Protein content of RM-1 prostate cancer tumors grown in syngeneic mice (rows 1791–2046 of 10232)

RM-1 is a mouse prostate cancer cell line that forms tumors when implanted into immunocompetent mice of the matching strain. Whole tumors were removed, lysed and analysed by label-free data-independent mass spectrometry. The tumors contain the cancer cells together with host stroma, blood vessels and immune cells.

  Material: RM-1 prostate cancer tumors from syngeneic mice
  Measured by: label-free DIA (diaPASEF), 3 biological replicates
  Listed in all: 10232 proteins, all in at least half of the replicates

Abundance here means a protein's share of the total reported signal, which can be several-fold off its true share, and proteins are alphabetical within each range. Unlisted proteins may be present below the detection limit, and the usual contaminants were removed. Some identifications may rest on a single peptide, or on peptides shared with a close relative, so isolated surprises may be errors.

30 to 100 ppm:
ATP-binding cassette sub-family F member 2 (Abcf2) [Q99LE6]; Lysophosphatidylserine lipase ABHD12 (Abhd12) [Q99LR1]; Cytoplasmic aconitate hydratase (Aco1) [P28271]; Lysosomal acid phosphatase (Acp2) [P24638]; Long-chain-fatty-acid--CoA ligase 4 (Acsl4) [Q9QUJ7]; Alpha-actinin-2 (Actn2) [Q9JI91]; Adhesion G protein-coupled receptor E5 (Adgre5) [Q9Z0M6]; Aminoacyl tRNA synthase complex-interacting multifunctional protein 1 (Aimp1) [P31230]; AH receptor-interacting protein (Aip) [O08915]; Mitochondrial 10-formyltetrahydrofolate dehydrogenase (Aldh1l2) [Q8K009]; Ankyrin repeat and SAM domain-containing protein 1A (Anks1a) [P59672]; Anoctamin-6 (Ano6) [Q6P9J9]; AP-1 complex subunit mu-1 (Ap1m1) [P35585]; Apolipoprotein E (Apoe) [P08226]; MICOS complex subunit Mic26 (Apoo) [Q9DCZ4]; Brefeldin A-inhibited guanine nucleotide-exchange protein 2 (Arfgef2) [A2A5R2]; Arginase-1 (Arg1) [Q61176]; Rho guanine nucleotide exchange factor 15 (Arhgef15) [Q5FWH6]; Arpin (Arpin) [Q9D0A3]; Copper transport protein ATOX1 (Atox1) [O08997]; Potassium-transporting ATPase alpha chain 2 (Atp12a) [Q9Z1W8]; Endoplasmic reticulum transmembrane helix translocase (Atp13a1) [Q9EPE9]; ATP synthase F(0) complex subunit k, mitochondrial (Atp5mk) [Q78IK2].
Brain acid soluble protein 1 (Basp1) [Q91XV3]; Apoptosis regulator BAX (Bax) [Q07813]; Branched-chain-amino-acid aminotransferase, mitochondrial (Bcat2) [O35855]; Transcription factor BTF3 homolog 4 (Btf3l4) [Q9CQH7]; Complement C4-B (C4b) [P01029]; Carbonic anhydrase 2 (Ca2) [P00920]; Calcium-regulated heat stable protein 1 (Carhsp1) [Q9CR86]; Caspase-6 (Casp6) [O08738]; Caveolin-1 (Cav1) [P49817]; Core-binding factor subunit beta (Cbfb) [Q08024]; CD2 antigen cytoplasmic tail-binding protein 2 (Cd2bp2) [Q9CWK3]; CD63 antigen (Cd63) [P41731]; Hsp90 co-chaperone Cdc37 (Cdc37) [Q61081]; Pre-mRNA-processing factor 17 (Cdc40) [Q9DC48]; Cyclin-dependent kinase 4 (Cdk4) [P30285]; CUGBP Elav-like family member 1 (Celf1) [P28659]; Chromodomain-helicase-DNA-binding protein 4 (Chd4) [Q6PDQ2]; CDGSH iron-sulfur domain-containing protein 3, mitochondrial (Cisd3) [B1AR13]; Cytoskeleton-associated protein 5 (Ckap5) [A2AGT5]; Collagen alpha-1(VI) chain (Col6a1) [Q04857]; COP9 signalosome complex subunit 5 (Cops5) [O35864]; Cytochrome c oxidase subunit 6C (Cox6c) [Q9CPQ1]; Cleavage and polyadenylation specificity factor subunit 2 (Cpsf2) [O35218].
Adapter molecule crk (Crk) [Q64010]; Casein kinase I isoform delta (Csnk1d) [Q9DC28]; C-terminal-binding protein 2 (Ctbp2) [P56546]; Beta-catenin-like protein 1 (Ctnnbl1) [Q9CWL8]; CTP synthase 2 (Ctps2) [P70303]; Dipeptidyl peptidase 1 (Ctsc) [P97821]; Cullin-1 (Cul1) [Q9WTX6]; Cullin-2 (Cul2) [Q9D4H8]; Probable ATP-dependent RNA helicase DDX56 (Ddx56) [Q9D0R4]; ATP-dependent RNA helicase DHX8 (Dhx8) [A2A4P0]; Disks large homolog 1 (Dlg1) [Q811D0]; DnaJ homolog subfamily A member 3, mitochondrial (Dnaja3) [Q99M87]; DnaJ homolog subfamily C member 11 (Dnajc11) [Q5U458]; Developmentally-regulated GTP-binding protein 2 (Drg2) [Q9QXB9]; Thymidylate kinase (Dtymk) [P97930]; Dynein light chain roadblock-type 1 (Dynlrb1) [P62627]; Eukaryotic translation initiation factor 1A, X-chromosomal (Eif1ax) [Q8BMJ3]; Eukaryotic translation initiation factor 5 (Eif5) [P59325]; Elongator complex protein 1 (Elp1) [Q7TT37]; Elongator complex protein 3 (Elp3) [Q9CZX0]; ER membrane protein complex subunit 4 (Emc4) [Q9CZX9]; Epidermal growth factor receptor kinase substrate 8 (Eps8) [Q08509]; Ergosterol biosynthetic protein 28 homolog (Erg28) [Q9ERY9].
Exosome complex component RRP4 (Exosc2) [Q8VBV3]; Exosome complex component RRP40 (Exosc3) [Q7TQK4]; Fatty acyl-CoA reductase 1 (Far1) [Q922J9]; Low affinity immunoglobulin gamma Fc region receptor III (Fcgr3) [P08508]; Fermitin family homolog 2 (Fermt2) [Q8CIB5]; Four and a half LIM domains protein 2 (Fhl2) [O70433]; Pre-mRNA 3'-end-processing factor FIP1 (Fip1l1) [Q9D824]; Formin-like protein 2 (Fmnl2) [A2APV2]; N-acetylgalactosamine-6-sulfatase (Galns) [Q571E4]; Guanine deaminase (Gda) [Q9R111]; Glutaredoxin-related protein 5, mitochondrial (Glrx5) [Q80Y14]; Guanine nucleotide-binding protein G(q) subunit alpha (Gnaq) [P21279]; Guanine nucleotide-binding protein G(I)/G(S)/G(T) subunit beta-3 (Gnb3) [Q61011]; Guanine nucleotide-binding protein G(I)/G(S)/G(O) subunit gamma-12 (Gng12) [Q9DAS9]; Guanine nucleotide-binding protein G(I)/G(S)/G(O) subunit gamma-5 (Gng5) [Q80SZ7]; Glutathione peroxidase 3 (Gpx3) [P46412]; Histone H2A.Z (H2az1/H2az2) [P0C0S6]; Holocytochrome c-type synthase (Hccs) [P53702]; E3 ubiquitin-protein ligase HECTD1 (Hectd1) [Q69ZR2]; Heterogeneous nuclear ribonucleoprotein U-like protein 1 (Hnrnpul1) [Q8VDM6]; Heat shock 70 kDa protein 12B (Hspa12b) [Q9CZJ2]; Heat shock protein beta-8 (Hspb8) [Q9JK92]; Insulin-degrading enzyme (Ide) [Q9JHR7].
Gamma-interferon-inducible lysosomal thiol reductase (Ifi30) [Q9ESY9]; Antiviral innate immune response effector IFIT1 (Ifit1) [Q64282]; Inhibitor of nuclear factor kappa-B kinase-interacting protein (Ikbip) [Q9DBZ1]; Integrin beta-3 (Itgb3) [O54890]; Protein IWS1 homolog (Iws1) [Q8C1D8]; Kinesin-like protein KIF3A (Kif3a) [P28741]; Kinesin-like protein KIFC1 (Kifc1) [Q9QWT9]; Killer cell lectin-like receptor subfamily G member 2 (Klrg2) [Q3UM83]; Importin subunit alpha-5 (Kpna1) [Q60960]; KRR1 small subunit processome component homolog (Krr1) [Q8BGA5]; Laminin subunit alpha-5 (Lama5) [Q61001]; Lysosome-associated membrane glycoprotein 1 (Lamp1) [P11438]; Endoplasmic reticulum junction formation protein lunapark (Lnpk) [Q7TQ95]; U6 snRNA-associated Sm-like protein LSm2 (Lsm2) [O35900]; U6 snRNA-associated Sm-like protein LSm4 (Lsm4) [Q9QXA5]; Mitotic spindle assembly checkpoint protein MAD2A (Mad2l1) [Q9Z1B5]; Lysosomal alpha-mannosidase (Man2b1) [O09159]; Calcium uniporter protein, mitochondrial (Mcu) [Q3UMR5]; LRP chaperone MESD (Mesd) [Q9ERE7]; Methionine aminopeptidase 1 (Metap1) [Q8BP48]; Alpha-1,6-mannosyl-glycoprotein 2-beta-N-acetylglucosaminyltransferase (Mgat2) [Q921V5]; Matrix metalloproteinase-14 (Mmp14) [P53690]; Myeloid cell nuclear differentiation antigen-like protein (Mndal) [D0QMC3].
Adenylyltransferase and sulfurtransferase MOCS3 (Mocs3) [A2BDX3]; Large ribosomal subunit protein uL23m (Mrpl23) [O35972]; Large ribosomal subunit protein uL24m (Mrpl24) [Q9CQ06]; Large ribosomal subunit protein mL37 (Mrpl37) [Q921S7]; Large ribosomal subunit protein mL39 (Mrpl39) [Q9JKF7]; Large ribosomal subunit protein mL41 (Mrpl41) [Q9CQN7]; Large ribosomal subunit protein mL50 (Mrpl50) [Q8VDT9]; Small ribosomal subunit protein mS40 (Mrps18b) [Q99N84]; Small ribosomal subunit protein mS23 (Mrps23) [Q8VE22]; Mitochondrial carrier homolog 1 (Mtch1) [Q791T5]; Cytochrome c oxidase subunit 1 (Mtco1) [P00397]; Myosin light chain 4 (Myl4) [P09541]; N-alpha-acetyltransferase 16, NatA auxiliary subunit (Naa16) [Q9DBB4]; Alpha-N-acetylgalactosaminidase (Naga) [Q9QWR8]; Nuclear cap-binding protein subunit 1 (Ncbp1) [Q3UYV9]; NADH dehydrogenase [ubiquinone] 1 alpha subcomplex subunit 11 (Ndufa11) [Q9D8B4]; NADH dehydrogenase [ubiquinone] iron-sulfur protein 5 (Ndufs5) [Q99LY9]; Protein Niban 2 (Niban2) [Q8R1F1]; Protein NipSnap homolog 2 (Nipsnap2) [O55126]; Protein NipSnap homolog 3B (Nipsnap3b) [Q9CQE1]; Notchless protein homolog 1 (Nle1) [Q8VEJ4]; NmrA-like family domain-containing protein 1 (Nmral1) [Q8K2T1]; Glycylpeptide N-tetradecanoyltransferase 1 (Nmt1) [O70310].
Nucleolar protein 6 (Nol6) [Q8R5K4]; Nucleolar protein 14 (Nop14) [Q8R3N1]; Ribosyldihydronicotinamide dehydrogenase [quinone] (Nqo2) [Q9JI75]; Nurim (Nrm) [Q8VC65]; 5'(3')-deoxyribonucleotidase, cytosolic type (Nt5c) [Q9JM14]; NudC domain-containing protein 1 (Nudcd1) [Q6PIP5]; Nuclear pore complex protein Nup107 (Nup107) [Q8BH74]; Nuclear pore complex protein Nup54 (Nup54) [Q8BTS4]; Nuclear pore glycoprotein p62 (Nup62) [Q63850]; UDP-N-acetylglucosamine--peptide N-acetylglucosaminyltransferase 110 kDa subunit (Ogt) [Q8CGY8]; Polyadenylate-binding protein-interacting protein 1 (Paip1) [Q8VE62]; Serine/threonine-protein kinase PAK 1 (Pak1) [O88643]; Protein mono-ADP-ribosyltransferase PARP3 (Parp3) [Q3ULW8]; Beta-parvin (Parvb) [Q9ES46]; Protein PBDC1 (Pbdc1) [Q9D0B6]; Propionyl-CoA carboxylase beta chain, mitochondrial (Pccb) [Q99MN9]; Prenylcysteine oxidase 1-like (Pcyox1l) [Q8C7K6]; Phosducin-like protein 3 (Pdcl3) [Q8BVF2]; [Pyruvate dehydrogenase (acetyl-transferring)] kinase isozyme 1, mitochondrial (Pdk1) [Q8BFP9]; Pyridoxal-dependent decarboxylase domain-containing protein 1 (Pdxdc1) [Q99K01]; Peroxisomal membrane protein 11B (Pex11b) [Q9Z210]; GPI-anchor transamidase component PIGT (Pigt) [Q8BXQ2]; Platelet-activating factor acetylhydrolase (Pla2g7) [Q60963].
1-phosphatidylinositol 4,5-bisphosphate phosphodiesterase gamma-1 (Plcg1) [Q62077]; Plexin-B2 (Plxnb2) [B2RXS4]; Protein PML (Pml) [Q60953]; Phosphomannomutase 2 (Pmm2) [Q9Z2M7]; DNA-directed RNA polymerase II subunit RPB3 (Polr2c) [P97760]; DNA-directed RNA polymerases I, II, and III subunit RPABC3 (Polr2h) [Q923G2]; Peptidyl-prolyl cis-trans isomerase F, mitochondrial (Ppif) [Q99KR7]; Peptidyl-prolyl cis-trans isomerase-like 1 (Ppil1) [Q9D0W5]; Protein phosphatase 1B (Ppm1b) [P36993]; Protein phosphatase 1 regulatory subunit 7 (Ppp1r7) [Q3UM45]; Serine/threonine-protein phosphatase 4 catalytic subunit (Ppp4c) [P97470]; Guanine nucleotide-exchange factor SEC12 (Preb) [Q9WUQ2]; cAMP-dependent protein kinase catalytic subunit beta (Prkacb) [P68181]; Phosphoribosyl pyrophosphate synthase-associated protein 2 (Prpsap2) [Q8R574]; Peroxiredoxin-like 2A (Prxl2a) [Q9CYH2]; 26S proteasome non-ATPase regulatory subunit 9 (Psmd9) [Q9CR00]; Prostaglandin E synthase (Ptges) [Q9JM51]; Prostaglandin reductase-3 (Ptgr3) [Q8BGC4]; Pumilio homolog 1 (Pum1) [Q80U78]; Pyrroline-5-carboxylate reductase 3 (Pycr3) [Q9DCC4]; Partner of Y14 and mago (Pym1) [Q8CHP5]; Ras-related protein Rab-31 (Rab31) [Q921E2]; Ras-related protein Rab-43 (Rab43) [Q8CG50].
Rap1 GTPase-GDP dissociation stimulator 1 (Rap1gds1) [E9Q912]; RNA-binding protein 12 (Rbm12) [Q8R4X3]; Replication factor C subunit 2 (Rfc2) [Q9WUK4]; Ras-related protein R-Ras (Rras) [P10833]; Ribonucleoside-diphosphate reductase large subunit (Rrm1) [P07742]; Ribosomal RNA processing protein 1 homolog B (Rrp1b) [Q91YK2]; RNA transcription, translation and transport factor protein (RTRAF) [Q9CQE8]; U4/U6.U5 tri-snRNP-associated protein 1 (Sart1) [Q9Z315]; Retinoid-inducible serine carboxypeptidase (Scpep1) [Q920A5]; SEC23-interacting protein (Sec23ip) [Q6NZC7]; Nucleoporin SEH1 (Seh1l) [Q8R2U0]; Serine protease inhibitor A3F (Serpina3f) [Q80X76]; Endophilin-B1 (Sh3glb1) [Q9JK48]; SH3 and PX domain-containing protein 2B (Sh3pxd2b) [A2AAY5]; Superkiller complex protein 8 (Skic8) [Q9ERF3]; Mitochondrial glutamate carrier 1 (Slc25a22) [Q9D6M3]; SRA stem-loop-interacting RNA-binding protein, mitochondrial (Slirp) [Q9D8T7]; STE20-like serine/threonine-protein kinase (Slk) [O54988]; Structural maintenance of chromosomes protein 2 (Smc2) [Q8CG48]; Structural maintenance of chromosomes protein 4 (Smc4) [Q8CG47]; Synaptosomal-associated protein 23 (Snap23) [O09044]; Beta-2-syntrophin (Sntb2) [Q61235]; Sorting nexin-12 (Snx12) [O70493].
Sorting nexin-15 (Snx15) [Q91WE1]; Sorting nexin-27 (Snx27) [Q3UHD6]; Serine palmitoyltransferase 2 (Sptlc2) [P97363]; Sulfide:quinone oxidoreductase, mitochondrial (Sqor) [Q9R112]; Translocon-associated protein subunit beta (Ssr2) [Q9CPW5]; Cohesin subunit SA-2 (Stag2) [O35638]; Double-stranded RNA-binding protein Staufen homolog 1 (Stau1) [Q9Z108]; Stomatin-like protein 3 (Stoml3) [Q6PE84]; Transcription elongation factor SPT6 (Supt6h) [Q62383]; Symplekin (Sympk) [Q80X82]; TBC1 domain family member 15 (Tbc1d15) [Q9CXF4]; Tubulin-folding cofactor B (Tbcb) [Q9D1E6]; Protein-glutamine gamma-glutamyltransferase 2 (Tgm2) [P21981]; THO complex subunit 6 homolog (Thoc6) [Q5U4D9]; Thimet oligopeptidase (Thop1) [Q8C1A5]; Mitochondrial import inner membrane translocase subunit Tim17-B (Timm17b) [Q9Z0V7]; Mitochondrial import inner membrane translocase subunit Tim8 B (Timm8b) [P62077]; Transmembrane protein 11, mitochondrial (Tmem11) [Q8BK08]; Transmembrane protein 126A (Tmem126a) [Q9D8Y1]; Transmembrane protein 14C (Tmem14c) [Q9CQN6]; Putative divalent cation/proton antiporter TMEM165 (Tmem165) [P52875]; Transmembrane protein 205 (Tmem205) [Q91XE8]; DNA topoisomerase 2-alpha (Top2a) [Q01320].
Trophoblast glycoprotein (Tpbg) [Q9Z0L0]; E3 ubiquitin/ISG15 ligase TRIM25 (Trim25) [Q61510]; TRIO and F-actin-binding protein (Triobp) [Q99KW3]; E3 ubiquitin-protein ligase TRIP12 (Trip12) [G5E870]; Multifunctional methyltransferase subunit TRM112-like protein (Trmt112) [Q9DCG9]; Ubiquitin-conjugating enzyme E2 variant 2 (Ube2v2) [Q9D2M8]; Ubiquitin-like protein 4A (Ubl4a) [P21126]; E3 ubiquitin-protein ligase UBR4 (Ubr4) [A2AN08]; Ubiquitin recognition factor in ER-associated degradation protein 1 (Ufd1) [P70362]; E3 UFM1-protein ligase 1 (Ufl1) [Q8CCJ3]; Ubiquinol-cytochrome c reductase complex assembly factor 2 (Uqcc2) [Q9CQY6]; Cytochrome b-c1 complex subunit 8 (Uqcrq) [Q9CQ69]; U3 small nucleolar RNA-associated protein 15 homolog (Utp15) [Q8C7V3]; Small subunit processome component 20 homolog (Utp20) [Q5XG71]; U3 small nucleolar RNA-associated protein 6 homolog (Utp6) [Q8VCY6]; Vesicle-associated membrane protein 8 (Vamp8) [O70404]; Vacuolar protein-sorting-associated protein 25 (Vps25) [Q9CQ80]; Vesicle transport through interaction with t-SNAREs homolog 1B (Vti1b) [O88384]; WD repeat-containing protein 18 (Wdr18) [Q4VBE8]; WD repeat-containing protein 26 (Wdr26) [Q8C6G8]; WD repeat-containing protein 5 (Wdr5) [P61965]; Xaa-Pro aminopeptidase 1 (Xpnpep1) [Q6P1B1]; Xaa-Pro aminopeptidase 3 (Xpnpep3) [B7ZMP1].
Exportin-5 (Xpo5) [Q924C1]; X-ray repair cross-complementing protein 6 (Xrcc6) [P23475]; ATP-dependent zinc metalloprotease YME1L1 (Yme1l1) [O88967].